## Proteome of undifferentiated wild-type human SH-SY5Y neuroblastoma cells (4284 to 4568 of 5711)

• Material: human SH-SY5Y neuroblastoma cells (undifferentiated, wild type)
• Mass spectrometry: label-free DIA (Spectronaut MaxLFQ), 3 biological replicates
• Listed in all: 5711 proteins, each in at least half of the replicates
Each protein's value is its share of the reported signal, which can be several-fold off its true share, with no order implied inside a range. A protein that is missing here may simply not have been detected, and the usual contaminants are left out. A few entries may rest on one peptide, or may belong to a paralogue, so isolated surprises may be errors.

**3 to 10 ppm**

| gene | protein |
| --- | --- |
| ALG11 | GDP-Man:Man(3)GlcNAc(2)-PP-Dol alpha-1,2-mannosyltransferase |
| ALG8 | Isoform of Q9BVK2, Alpha-1,3-glucosyltransferase |
| ANXA1 | Annexin A1 |
| AP1S2 | Isoform of P56377, AP complex subunit sigma |
| ARAP3 | Arf-GAP with Rho-GAP domain, ANK repeat and PH domain-containing protein 3 |
| ATAT1 | Alpha-tubulin N-acetyltransferase 1 |
| ATP2B4 | Plasma membrane calcium-transporting ATPase 4 |
| BORCS5 | BLOC-1-related complex subunit 5 |
| C15orf40 | UPF0235 protein C15orf40 |
| CCDC83 | Coiled-coil domain-containing protein 83 |
| CCNB1 | G2/mitotic-specific cyclin-B1 |
| CCNT1 | Cyclin-T1 |
| CD164 | Sialomucin core protein 24 |
| CHEK1 | Serine/threonine-protein kinase Chk1 |
| COQ8B | Atypical kinase COQ8B, mitochondrial |
| COX7A2L | Cytochrome c oxidase subunit 7A2-like, mitochondrial |
| CRTC2 | CREB-regulated transcription coactivator 2 |
| DCLK2 | Serine/threonine-protein kinase DCLK2 |
| DENND10P1/DENND10 | Putative DENN domain-containing protein 10 B |
| DGUOK | Deoxyguanosine kinase, mitochondrial |
| DHRS4L1/DHRS4 | Putative dehydrogenase/reductase SDR family member 4-like 1 |
| DHRS7B | Dehydrogenase/reductase SDR family member 7B |
| DMAC1 | Distal membrane-arm assembly complex protein 1 |
| DOLPP1 | Dolichyldiphosphatase 1 |
| DVL3 | Segment polarity protein dishevelled homolog DVL-3 |
| EFS | Embryonal Fyn-associated substrate |
| EHHADH | Peroxisomal bifunctional enzyme |
| EMC10 | ER membrane protein complex subunit 10 |
| ERMP1 | Endoplasmic reticulum metallopeptidase 1 |
| FADD | FAS-associated death domain protein |
| FOXJ3 | Forkhead box protein J3 |
| GNL3L | Guanine nucleotide-binding protein-like 3-like protein |
| HIF1AN | Hypoxia-inducible factor 1-alpha inhibitor |
| IMPACT | Protein IMPACT |
| INTS10 | Integrator complex subunit 10 |
| IRF3 | Interferon regulatory factor 3 |
| ISG20L2 | Interferon-stimulated 20 kDa exonuclease-like 2 |
| ITPR2 | Inositol 1,4,5-trisphosphate-gated calcium channel ITPR2 |
| KCMF1 | E3 ubiquitin-protein ligase KCMF1 |
| KCTD5 | BTB/POZ domain-containing protein KCTD5 |
| LDB1 | LIM domain-binding protein 1 |
| LPCAT3 | Lysophospholipid acyltransferase 5 |
| LPGAT1 | Acyl-CoA:lysophosphatidylglycerol acyltransferase 1 |
| LPP | Lipoma-preferred partner |
| MBLAC2 | Acyl-coenzyme A thioesterase MBLAC2 |
| MED12 | Mediator of RNA polymerase II transcription subunit 12 |
| MED4 | Mediator of RNA polymerase II transcription subunit 4 |
| METTL15 | 12S rRNA N(4)-cytidine methyltransferase METTL15 |
| METTL26 | Methyltransferase-like 26 |
| MFF | Mitochondrial fission factor |
| MIPEP | Mitochondrial intermediate peptidase |
| MMAB | Corrinoid adenosyltransferase MMAB |
| NAB2 | NGFI-A-binding protein 2 |
| NBAS | NBAS subunit of NRZ tethering complex |
| NDE1 | Nuclear distribution protein nudE homolog 1 |
| NECAP1 | Adaptin ear-binding coat-associated protein 1 |
| NEDD4L | E3 ubiquitin-protein ligase NEDD4-like |
| NFATC2IP | NFATC2-interacting protein |
| NFKB2 | Nuclear factor NF-kappa-B p100 subunit |
| NIPSNAP3B | Protein NipSnap homolog 3B |
| NMNAT1 | Nicotinamide/nicotinic acid mononucleotide adenylyltransferase 1 |
| NOVA1 | RNA-binding protein Nova-1 |
| NRP1 | Neuropilin-1 |
| NSL1 | Kinetochore-associated protein NSL1 homolog |
| OSBPL1A | Oxysterol-binding protein-related protein 1 |
| OTUD7B | OTU domain-containing protein 7B |
| P3H4 | Endoplasmic reticulum protein SC65 |
| PCID2 | PCI domain-containing protein 2 |
| PHF21A | PHD finger protein 21A |
| PHKB | Phosphorylase b kinase regulatory subunit beta |
| PML | Protein PML |
| PNISR | Arginine/serine-rich protein PNISR |
| POLR2M | DNA-directed RNA polymerase II subunit GRINL1A |
| POP7 | Ribonuclease P protein subunit p20 |
| PPDPF | Pancreatic progenitor cell differentiation and proliferation factor |
| PRKG1 | cGMP-dependent protein kinase 1 |
| PRPF18 | Pre-mRNA-splicing factor 18 |
| PRPF39 | Pre-mRNA-processing factor 39 |
| PRRC2B | Protein PRRC2B |
| RAB24 | Ras-related protein Rab-24 |
| RASA4 | Ras GTPase-activating protein 4 |
| RBM19 | Probable RNA-binding protein 19 |
| RBPJ | Recombining binding protein suppressor of hairless |
| RFX1 | MHC class II regulatory factor RFX1 |
| RNASET2 | Ribonuclease T2 |
| RNF25 | E3 ubiquitin-protein ligase RNF25 |
| RPIA | Ribose-5-phosphate isomerase |
| RRP7A | Ribosomal RNA-processing protein 7 homolog A |
| SCAMP4 | Secretory carrier-associated membrane protein 4 |
| SCD | Stearoyl-CoA desaturase |
| SEPTIN5 | Septin-5 |
| SESTD1 | SEC14 domain and spectrin repeat-containing protein 1 |
| SETD1A | Histone-lysine N-methyltransferase SETD1A |
| SIRT3 | NAD-dependent protein deacetylase sirtuin-3, mitochondrial |
| SLC25A40 | Mitochondrial glutathione transporter SLC25A40 |
| SLC26A11 | Sodium-independent sulfate anion transporter |
| SLC27A3 | Long-chain fatty acid transport protein 3 |
| SLC44A2 | Choline transporter-like protein 2 |
| SORBS3 | Vinexin |
| SPARC | SPARC |
| SPATS2 | Spermatogenesis-associated serine-rich protein 2 |
| SPRY4 | Protein sprouty homolog 4 |
| STX2 | Syntaxin-2 |
| SURF6 | Surfeit locus protein 6 |
| TAF7 | Transcription initiation factor TFIID subunit 7 |
| TCF12 | Transcription factor 12 |
| TRABD | TraB domain-containing protein |
| TRAPPC11 | Trafficking protein particle complex subunit 11 |
| TRAPPC8 | Trafficking protein particle complex subunit 8 |
| TRIM26 | Tripartite motif-containing protein 26 |
| TTC5 | Tetratricopeptide repeat protein 5 |
| TTYH3 | Protein tweety homolog 3 |
| TUT4 | Terminal uridylyltransferase 4 |
| TWIST1 | Twist-related protein 1 |
| UBAC1 | Ubiquitin-associated domain-containing protein 1 |
| UBE2B | Ubiquitin-conjugating enzyme E2 B |
| UBXN4 | UBX domain-containing protein 4 |
| UQCR10 | Cytochrome b-c1 complex subunit 9 |
| USP3 | Ubiquitin carboxyl-terminal hydrolase 3 |
| USP4 | Ubiquitin carboxyl-terminal hydrolase 4 |
| VAT1L | Synaptic vesicle membrane protein VAT-1 homolog-like |
| VMA22 | Vacuolar ATPase assembly protein VMA22 |
| VPS8 | Vacuolar protein sorting-associated protein 8 homolog |
| WDR45 | WD repeat domain phosphoinositide-interacting protein 4 |
| YTHDC2 | 3'-5' RNA helicase YTHDC2 |
| YTHDF1 | YTH domain-containing family protein 1 |
| ZCCHC9 | Zinc finger CCHC domain-containing protein 9 |
| ZNF768 | Zinc finger protein 768 |

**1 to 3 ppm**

| gene | name |
| --- | --- |
| AAGAB | Alpha- and gamma-adaptin-binding protein p34 |
| ABCB10 | ATP-binding cassette sub-family B member 10, mitochondrial |
| ABCD2 | ATP-binding cassette sub-family D member 2 |
| ABL2 | Tyrosine-protein kinase ABL2 |
| ARFGEF2 | Brefeldin A-inhibited guanine nucleotide-exchange protein 2 |
| ARFIP2 | Arfaptin-2 |
| ARMCX2 | Armadillo repeat-containing X-linked protein 2 |
| ATP5MC1/ATP5MC3/ATP5MC2 | ATP synthase F(0) complex subunit C1, mitochondrial |
| BCAP29 | B-cell receptor-associated protein 29 |
| BCKDHB | 2-oxoisovalerate dehydrogenase subunit beta, mitochondrial |
| BCL10 | B-cell lymphoma/leukemia 10 |
| BCS1L | Mitochondrial chaperone BCS1 |
| BRD1 | Bromodomain-containing protein 1 |
| BRMS1L | Breast cancer metastasis-suppressor 1-like protein |
| BUD23 | 18S rRNA (guanine-N(7))-methyltransferase |
| C18orf32 | UPF0729 protein C18orf32 |
| CDK8/CDK19 | Cyclin-dependent kinase 8 |
| CENPC | Centromere protein C |
| CLCN3 | H(+)/Cl(-) exchange transporter 3 |
| COX15 | Heme A synthase COX15 |
| CTDP1 | RNA polymerase II subunit A C-terminal domain phosphatase |
| CTSL | Procathepsin L |
| CYB561D2 | Transmembrane reductase CYB561D2 |
| DHX33 | ATP-dependent RNA helicase DHX33 |
| DLGAP5 | Disks large-associated protein 5 |
| DNAJB2 | DnaJ homolog subfamily B member 2 |
| DNAJB4 | DnaJ homolog subfamily B member 4 |
| DNAJC6 | Auxilin |
| DPY19L3 | Protein C-mannosyl-transferase DPY19L3 |
| EAPP | E2F-associated phosphoprotein |
| EED | Polycomb protein EED |
| EPHB4 | Ephrin type-B receptor 4 |
| ERCC4 | DNA repair endonuclease XPF |
| EYA3 | Protein phosphatase EYA3 |
| FAM120B | Constitutive coactivator of peroxisome proliferator-activated receptor gamma |
| FAM241B | Protein FAM241B |
| FAM32A | Protein FAM32A |
| FAM76B | Protein FAM76B |
| FAR1 | Fatty acyl-CoA reductase 1 |
| FKBP1B | Peptidyl-prolyl cis-trans isomerase FKBP1B |
| FMC1 | Protein FMC1 homolog |
| FRYL | Protein furry homolog-like |
| GEMIN8 | Gem-associated protein 8 |
| GGCX | Vitamin K-dependent gamma-carboxylase |
| GIPC1 | PDZ domain-containing protein GIPC1 |
| GMDS | GDP-mannose 4,6 dehydratase |
| GOLM1 | Golgi membrane protein 1 |
| GOLM2 | Protein GOLM2 |
| GPT2 | Alanine aminotransferase 2 |
| GRK3 | G protein-coupled receptor kinase 3 |
| GXYLT1 | Glucoside xylosyltransferase 1 |
| H1-4 | Histone H1.4 |
| HELZ | Probable helicase with zinc finger domain |
| HERC2 | E3 ubiquitin-protein ligase HERC2 |
| IFT22 | Intraflagellar transport protein 22 homolog |
| IFT81 | Intraflagellar transport protein 81 homolog |
| IFT88 | Intraflagellar transport protein 88 homolog |
| ISOC2 | Isochorismatase domain-containing protein 2 |
| ITFG1 | T-cell immunomodulatory protein |
| KIF14 | Kinesin-like protein KIF14 |
| KIF15 | Kinesin-like protein KIF15 |
| KIF27 | Kinesin-like protein KIF27 |
| KTI12 | Protein KTI12 homolog |
| LYSMD1 | LysM and putative peptidoglycan-binding domain-containing protein 1 |
| LYST | Lysosomal-trafficking regulator |
| MAEA | E3 ubiquitin-protein transferase MAEA |
| MANBA | Beta-mannosidase |
| MAP3K1 | Mitogen-activated protein kinase kinase kinase 1 |
| MBOAT2 | Membrane-bound glycerophospholipid O-acyltransferase 2 |
| MED18 | Mediator of RNA polymerase II transcription subunit 18 |
| MED6 | Mediator of RNA polymerase II transcription subunit 6 |
| METTL5 | rRNA N(6)-adenosine-methyltransferase METTL5 |
| Mgu | Uroporphyrinogen-III synthase |
| MMGT1 | ER membrane protein complex subunit 5 |
| MMP2 | 72 kDa type IV collagenase |
| MNAT1 | CDK-activating kinase assembly factor MAT1 |
| MOCS2 | Molybdopterin synthase catalytic subunit |
| MOSPD2 | Motile sperm domain-containing protein 2 |
| MRPL34 | Large ribosomal subunit protein bL34m |
| MRPL42 | Large ribosomal subunit protein mL42 |
| MTA3 | Metastasis-associated protein MTA3 |
| MTG1 | Mitochondrial ribosome-associated GTPase 1 |
| MTMR14 | Phosphatidylinositol-3,5-bisphosphate 3-phosphatase MTMR14 |
| MTNAP1 | Mitochondrial nucleoid-associated protein 1 |
| MVK | Mevalonate kinase |
| N4BP1 | NEDD4-binding protein 1 |
| NCALD | Neurocalcin-delta |
| NCAPD3 | Condensin-2 complex subunit D3 |
| NCAPH2 | Condensin-2 complex subunit H2 |
| NCOA2 | Nuclear receptor coactivator 2 |
| NEXN | Nexilin |
| NKAP | NF-kappa-B-activating protein |
| NME2P1 | Putative nucleoside diphosphate kinase |
| NOTCH2 | Neurogenic locus notch homolog protein 2 |
| NQO2 | Ribosyldihydronicotinamide dehydrogenase [quinone] |
| NSMCE2 | E3 SUMO-protein ligase NSE2 |
| NUDT11 | Diphosphoinositol polyphosphate phosphohydrolase 3-beta |
| OPN1SW | Short-wave-sensitive opsin 1 |
| OVCA2 | Esterase OVCA2 |
| PCDHGC3 | Protocadherin gamma-C3 |
| PDCL | Phosducin-like protein |
| PIAS1 | E3 SUMO-protein ligase PIAS1 |
| PIGG | GPI ethanolamine phosphate transferase 2, catalytic subunit |
| PLBD2 | Putative phospholipase B-like 2 |
| PMS1 | PMS1 protein homolog 1 |
| POLR3E | DNA-directed RNA polymerase III subunit RPC5 |
| POMK | Protein O-mannose kinase |
| POP4 | Ribonuclease P protein subunit p29 |
| PPIL2 | RING-type E3 ubiquitin-protein ligase PPIL2 |
| PPP2R2D | Serine/threonine-protein phosphatase 2A 55 kDa regulatory subunit B delta isoform |
| PPP2R5A | Serine/threonine-protein phosphatase 2A 56 kDa regulatory subunit alpha isoform |
| PSMG4 | Proteasome assembly chaperone 4 |
| PUDP | Pseudouridine-5'-phosphatase |
| RAB39B | Ras-related protein Rab-39B |
| RAD1 | Cell cycle checkpoint protein RAD1 |
| RAI14 | Ankycorbin |
| RAP2B | Ras-related protein Rap-2b |
| RAPGEF4 | Rap guanine nucleotide exchange factor 4 |
| RAPH1 | Ras-associated and pleckstrin homology domains-containing protein 1 |
| RBCK1 | RanBP-type and C3HC4-type zinc finger-containing protein 1 |
| RBM20 | RNA-binding protein 20 |
| RFX2/RFX3 | DNA-binding protein RFX2 |
| RLIG1 | RNA ligase 1 |
| RPGRIP1L | Protein fantom |
| RPP38 | Ribonuclease P protein subunit p38 |
| RTL5 | Retrotransposon Gag-like protein 5 |
| S100A13 | Protein S100-A13 |
| SCARF2 | Scavenger receptor class F member 2 |
| SCFD2 | Sec1 family domain-containing protein 2 |
| SLC12A4 | Solute carrier family 12 member 4 |
| SLC35B4 | Nucleotide sugar transporter SLC35B4 |
| SLC39A7 | Zinc transporter SLC39A7 |
| SLMAP | Sarcolemmal membrane-associated protein |
| SPAST | Spastin |
| SPRYD4 | SPRY domain-containing protein 4 |
| SRA1 | Steroid receptor RNA activator 1 |
| SRFBP1 | Serum response factor-binding protein 1 |
| TADA1 | Transcriptional adapter 1 |
| TAF4 | Transcription initiation factor TFIID subunit 4 |
| TGFB1I1 | Transforming growth factor beta-1-induced transcript 1 protein |
| TIMM22 | Mitochondrial import inner membrane translocase subunit Tim22 |
| TMEM108 | Transmembrane protein 108 |
| TOM1L2 | TOM1-like protein 2 |
| TRPT1 | tRNA 2'-phosphotransferase 1 |
| TSPAN3 | Tetraspanin-3 |
| TTC9C | Tetratricopeptide repeat protein 9C |
| TTI1 | TELO2-interacting protein 1 homolog |
| UBAC2 | Ubiquitin-associated domain-containing protein 2 |
| UBTD2 | Ubiquitin domain-containing protein 2 |
| VPS37B | Vacuolar protein sorting-associated protein 37B |
| WARS2 | Tryptophan--tRNA ligase, mitochondrial |
| WDR37 | WD repeat-containing protein 37 |
| YPEL5 | Protein yippee-like 5 |
| ZBED1 | E3 SUMO-protein ligase ZBED1 |
| ZBTB8OS | Protein archease |
| ZFYVE1 | Zinc finger FYVE domain-containing protein 1 |
| ZNF428 | Zinc finger protein 428 |